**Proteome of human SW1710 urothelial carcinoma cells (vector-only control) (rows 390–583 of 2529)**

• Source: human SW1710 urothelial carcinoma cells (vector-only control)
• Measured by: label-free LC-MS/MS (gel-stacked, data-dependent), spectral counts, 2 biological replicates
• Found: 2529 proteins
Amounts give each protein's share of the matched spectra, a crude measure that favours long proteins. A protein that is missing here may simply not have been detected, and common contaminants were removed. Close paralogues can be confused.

390. CAPG Macrophage-capping protein — 570 ppm
391. PSMA7 Proteasome subunit alpha type-7 — 570 ppm
392. CAPZA1 F-actin-capping protein subunit alpha-1 — 570 ppm
393. ERP29 Endoplasmic reticulum resident protein 29 — 570 ppm
394. CDH6 Cadherin-6 — 570 ppm
395. ECH1 Delta(3,5)-Delta(2,4)-dienoyl-CoA isomerase, mitochondrial — 570 ppm
396. DDX42 ATP-dependent RNA helicase DDX42 — 570 ppm
397. ECHS1 Enoyl-CoA hydratase, mitochondrial — 570 ppm
398. ACACA Acetyl-CoA carboxylase 1 — 570 ppm
399. NUP98 Nuclear pore complex protein Nup98-Nup96 — 570 ppm
400. RPL12 Large ribosomal subunit protein uL11 — 570 ppm
401. SMC1A Structural maintenance of chromosomes protein 1A — 570 ppm
402. EHD2 EH domain-containing protein 2 — 570 ppm
403. NAP1L1 Nucleosome assembly protein 1-like 1 — 570 ppm
404. LAMC1 Laminin subunit gamma-1 — 570 ppm
405. FH Fumarate hydratase, mitochondrial — 570 ppm
406. ATP5PO ATP synthase peripheral stalk subunit OSCP, mitochondrial — 570 ppm
407. SAFB Scaffold attachment factor B1 — 570 ppm
408. TALDO1 Transaldolase — 550 ppm
409. RPS7 Small ribosomal subunit protein eS7 — 550 ppm
410. KIF5B Kinesin-1 heavy chain — 550 ppm
411. ASPH Aspartyl/asparaginyl beta-hydroxylase — 550 ppm
412. PCYOX1 Prenylcysteine oxidase 1 — 550 ppm
413. EHD1 EH domain-containing protein 1 — 550 ppm
414. HNRNPDL Heterogeneous nuclear ribonucleoprotein D-like — 550 ppm
415. PCBP1 Poly(rC)-binding protein 1 — 550 ppm
416. NIBAN2 Protein Niban 2 — 550 ppm
417. RPS5 Small ribosomal subunit protein uS7 — 550 ppm
418. TPP2 Tripeptidyl-peptidase 2 — 550 ppm
419. DBN1 Drebrin — 550 ppm
420. NDUFS2 NADH dehydrogenase [ubiquinone] iron-sulfur protein 2, mitochondrial — 550 ppm
421. CAPZA2 F-actin-capping protein subunit alpha-2 — 550 ppm
422. HNRNPH1 Heterogeneous nuclear ribonucleoprotein H — 550 ppm
423. TIMM44 Mitochondrial import inner membrane translocase subunit TIM44 — 550 ppm
424. NUDT21 Cleavage and polyadenylation specificity factor subunit 5 — 550 ppm
425. ATP6V1A V-type proton ATPase catalytic subunit A — 550 ppm
426. ALDH2 Aldehyde dehydrogenase, mitochondrial — 550 ppm
427. PYGL Glycogen phosphorylase, liver form — 550 ppm
428. LGALS3BP Galectin-3-binding protein — 550 ppm
429. FARSB Phenylalanine--tRNA ligase beta subunit — 550 ppm
430. MTA2 Metastasis-associated protein MTA2 — 550 ppm
431. PSMD13 26S proteasome non-ATPase regulatory subunit 13 — 550 ppm
432. FXR1 RNA-binding protein FXR1 — 550 ppm
433. NCEH1 Neutral cholesterol ester hydrolase 1 — 550 ppm
434. ACAD9 Complex I assembly factor ACAD9, mitochondrial — 550 ppm
435. NME1 Nucleoside diphosphate kinase A — 550 ppm
436. RAB7A Ras-related protein Rab-7a — 550 ppm
437. PSAT1 Phosphoserine aminotransferase — 550 ppm
438. SDHA Succinate dehydrogenase [ubiquinone] flavoprotein subunit, mitochondrial — 550 ppm
439. CTNNB1 Catenin beta-1 — 550 ppm
440. GNB2 Guanine nucleotide-binding protein G(I)/G(S)/G(T) subunit beta-2 — 550 ppm
441. CLIC1 Chloride intracellular channel protein 1 — 550 ppm
442. MCM5 DNA replication licensing factor MCM5 — 550 ppm
443. TP53BP1 TP53-binding protein 1 — 550 ppm
444. VCAN Versican core protein — 550 ppm
445. DDX6 Probable ATP-dependent RNA helicase DDX6 — 540 ppm
446. PRDX4 Peroxiredoxin-4 — 520 ppm
447. SEC24C Protein transport protein Sec24C — 520 ppm
448. EIF5B Eukaryotic translation initiation factor 5B — 520 ppm
449. SMARCA5 SWI/SNF-related matrix-associated actin-dependent regulator of chromatin subfamily A member 5 — 520 ppm
450. PSME1 Proteasome activator complex subunit 1 — 520 ppm
451. CYFIP1 Cytoplasmic FMR1-interacting protein 1 — 520 ppm
452. PFKL ATP-dependent 6-phosphofructokinase, liver type — 520 ppm
453. FUBP1 Far upstream element-binding protein 1 — 520 ppm
454. COLGALT1 Procollagen galactosyltransferase 1 — 520 ppm
455. RPS4X Small ribosomal subunit protein eS4, X isoform — 520 ppm
456. SEC23A Protein transport protein Sec23A — 520 ppm
457. FLII Protein flightless-1 homolog — 520 ppm
458. YWHAE 14-3-3 protein epsilon — 520 ppm
459. HSD17B10 3-hydroxyacyl-CoA dehydrogenase type-2 — 520 ppm
460. GFM1 Elongation factor G, mitochondrial — 520 ppm
461. SEPTIN7 Septin-7 — 520 ppm
462. ANXA4 Annexin A4 — 520 ppm
463. ALDH1A1 Aldehyde dehydrogenase 1A1 — 520 ppm
464. NAT10 RNA cytidine acetyltransferase — 520 ppm
465. SRRT Serrate RNA effector molecule homolog — 520 ppm
466. APEX1 DNA repair nuclease/redox regulator APEX1 — 520 ppm
467. RPS12 Small ribosomal subunit protein eS12 — 520 ppm
468. H2AC7 Histone H2A type 1-D — 520 ppm
469. FKBP10 Peptidyl-prolyl cis-trans isomerase FKBP10 — 520 ppm
470. HSPA12A Heat shock 70 kDa protein 12A — 520 ppm
471. MYL12A Myosin regulatory light chain 12A — 520 ppm
472. NNMT Nicotinamide N-methyltransferase — 520 ppm
473. NUP160 Nuclear pore complex protein Nup160 — 520 ppm
474. WDR1 WD repeat-containing protein 1 — 520 ppm
475. MCM4 DNA replication licensing factor MCM4 — 520 ppm
476. APMAP Adipocyte plasma membrane-associated protein — 520 ppm
477. RPS3A Small ribosomal subunit protein eS1 — 520 ppm
478. DAB2 Disabled homolog 2 — 520 ppm
479. NDUFV1 NADH dehydrogenase [ubiquinone] flavoprotein 1, mitochondrial — 520 ppm
480. KDM1A Lysine-specific histone demethylase 1A — 520 ppm
481. PTPN13 Tyrosine-protein phosphatase non-receptor type 13 — 490 ppm
482. GPD2 Glycerol-3-phosphate dehydrogenase, mitochondrial — 490 ppm
483. SEPTIN2 Septin-2 — 490 ppm
484. CPSF1 Cleavage and polyadenylation specificity factor subunit 1 — 490 ppm
485. SNRNP70 U1 small nuclear ribonucleoprotein 70 kDa — 490 ppm
486. SMU1 WD40 repeat-containing protein SMU1 — 490 ppm
487. SCRIB Protein scribble homolog — 490 ppm
488. HCFC1 Host cell factor 1 — 490 ppm
489. PSMC5 26S proteasome regulatory subunit 8 — 490 ppm
490. MALT1 Mucosa-associated lymphoid tissue lymphoma translocation protein 1 — 490 ppm
491. QSOX2 Sulfhydryl oxidase 2 — 490 ppm
492. DNM2 Dynamin-2 — 490 ppm
493. PSMA6 Proteasome subunit alpha type-6 — 490 ppm
494. NSDHL Sterol-4-alpha-carboxylate 3-dehydrogenase, decarboxylating — 490 ppm
495. IKBIP Inhibitor of nuclear factor kappa-B kinase-interacting protein — 490 ppm
496. RAB2A Ras-related protein Rab-2A — 490 ppm
497. PDS5A Sister chromatid cohesion protein PDS5 homolog A — 490 ppm
498. USP5 Ubiquitin carboxyl-terminal hydrolase 5 — 490 ppm
499. DSP Desmoplakin — 490 ppm
500. AMACR Alpha-methylacyl-CoA racemase — 490 ppm
501. SARS2 Serine--tRNA ligase, mitochondrial — 490 ppm
502. ILVBL 2-hydroxyacyl-CoA lyase 2 — 490 ppm
503. PLIN3 Perilipin-3 — 490 ppm
504. DSG2 Desmoglein-2 — 490 ppm
505. PSMC4 26S proteasome regulatory subunit 6B — 490 ppm
506. TBL1XR1 F-box-like/WD repeat-containing protein TBL1XR1 — 490 ppm
507. TOR1AIP1 Torsin-1A-interacting protein 1 — 490 ppm
508. MACROH2A1 Core histone macro-H2A.1 — 490 ppm
509. PSMD5 26S proteasome non-ATPase regulatory subunit 5 — 490 ppm
510. HSDL2 Hydroxysteroid dehydrogenase-like protein 2 — 490 ppm
511. AFG3L2 Mitochondrial inner membrane m-AAA protease component AFG3L2 — 490 ppm
512. OPA1 Dynamin-like GTPase OPA1, mitochondrial — 490 ppm
513. TPM4 Tropomyosin alpha-4 chain — 490 ppm
514. MRPL37 Large ribosomal subunit protein mL37 — 490 ppm
515. TRIP12 E3 ubiquitin-protein ligase TRIP12 — 460 ppm
516. DPP3 Dipeptidyl peptidase 3 — 460 ppm
517. IPO9 Importin-9 — 460 ppm
518. ARHGAP29 Rho GTPase-activating protein 29 — 460 ppm
519. RTCB RNA-splicing ligase RtcB homolog — 460 ppm
520. RCN1 Reticulocalbin-1 — 460 ppm
521. LGALS1 Galectin-1 — 460 ppm
522. PSMC1 26S proteasome regulatory subunit 4 — 460 ppm
523. PC Pyruvate carboxylase, mitochondrial — 460 ppm
524. FKBP4 Peptidyl-prolyl cis-trans isomerase FKBP4 — 460 ppm
525. RPL30 Large ribosomal subunit protein eL30 — 460 ppm
526. LAP3 Cytosol aminopeptidase — 460 ppm
527. LMAN2 Vesicular integral-membrane protein VIP36 — 460 ppm
528. DNAJC10 DnaJ homolog subfamily C member 10 — 460 ppm
529. RAB11B Ras-related protein Rab-11B — 460 ppm
530. MSH6 DNA mismatch repair protein Msh6 — 460 ppm
531. EIF3H Eukaryotic translation initiation factor 3 subunit H — 460 ppm
532. SRSF6 Serine/arginine-rich splicing factor 6 — 460 ppm
533. SSBP1 Single-stranded DNA-binding protein, mitochondrial — 460 ppm
534. ARPC2 Actin-related protein 2/3 complex subunit 2 — 460 ppm
535. STAT6 Signal transducer and activator of transcription 6 — 460 ppm
536. PDPR Pyruvate dehydrogenase phosphatase regulatory subunit, mitochondrial — 460 ppm
537. PSMA1 Proteasome subunit alpha type-1 — 460 ppm
538. EIF3E Eukaryotic translation initiation factor 3 subunit E — 460 ppm
539. EIF2A Eukaryotic translation initiation factor 2A — 460 ppm
540. RPS15A Small ribosomal subunit protein uS8 — 460 ppm
541. SRSF1 Serine/arginine-rich splicing factor 1 — 460 ppm
542. DCTN2 Dynactin subunit 2 — 460 ppm
543. PFKM ATP-dependent 6-phosphofructokinase, muscle type — 460 ppm
544. RCC2 Protein RCC2 — 460 ppm
545. MYL6 Myosin light polypeptide 6 — 460 ppm
546. ATP5PB ATP synthase peripheral stalk subunit b, mitochondrial — 460 ppm
547. MDH1 Malate dehydrogenase, cytoplasmic — 460 ppm
548. SRSF9 Serine/arginine-rich splicing factor 9 — 460 ppm
549. DHCR24 Delta(24)-sterol reductase — 460 ppm
550. U2AF2 Splicing factor U2AF 65 kDa subunit — 460 ppm
551. GMPS GMP synthase [glutamine-hydrolyzing] — 460 ppm
552. PAPSS2 Bifunctional 3'-phosphoadenosine 5'-phosphosulfate synthase 2 — 460 ppm
553. C1QBP Complement component 1 Q subcomponent-binding protein, mitochondrial — 460 ppm
554. CRTAP Cartilage-associated protein — 460 ppm
555. SSB Lupus La protein — 460 ppm
556. EPHX1 Epoxide hydrolase 1 — 460 ppm
557. NAGLU Alpha-N-acetylglucosaminidase — 460 ppm
558. SEC31A Protein transport protein Sec31A — 460 ppm
559. EIF3M Eukaryotic translation initiation factor 3 subunit M — 460 ppm
560. HADHB Trifunctional enzyme subunit beta, mitochondrial — 460 ppm
561. POLR2B DNA-directed RNA polymerase II subunit RPB2 — 430 ppm
562. THRAP3 Thyroid hormone receptor-associated protein 3 — 430 ppm
563. GBF1 Golgi-specific brefeldin A-resistance guanine nucleotide exchange factor 1 — 430 ppm
564. CDH2 Cadherin-2 — 430 ppm
565. RPS11 Small ribosomal subunit protein uS17 — 430 ppm
566. ARPC4 Actin-related protein 2/3 complex subunit 4 — 430 ppm
567. NPM1 Nucleophosmin — 430 ppm
568. WDR75 WD repeat-containing protein 75 — 430 ppm
569. SLC25A3 Solute carrier family 25 member 3 — 430 ppm
570. TRIM25 E3 ubiquitin/ISG15 ligase TRIM25 — 430 ppm
571. RAB14 Ras-related protein Rab-14 — 430 ppm
572. EIF3F Eukaryotic translation initiation factor 3 subunit F — 430 ppm
573. AGL Glycogen debranching enzyme — 430 ppm
574. XPO5 Exportin-5 — 430 ppm
575. CYC1 Cytochrome c1, heme protein, mitochondrial — 430 ppm
576. SART3 Spliceosome associated factor 3, U4/U6 recycling protein — 430 ppm
577. RBM25 RNA-binding protein 25 — 430 ppm
578. CARMIL1 F-actin-uncapping protein LRRC16A — 430 ppm
579. EHHADH Peroxisomal bifunctional enzyme — 430 ppm
580. POR NADPH--cytochrome P450 reductase — 430 ppm
581. PTGES3 Prostaglandin E synthase 3 — 430 ppm
582. STOM Stomatin — 430 ppm
583. SLC25A24 Mitochondrial adenyl nucleotide antiporter SLC25A24 — 430 ppm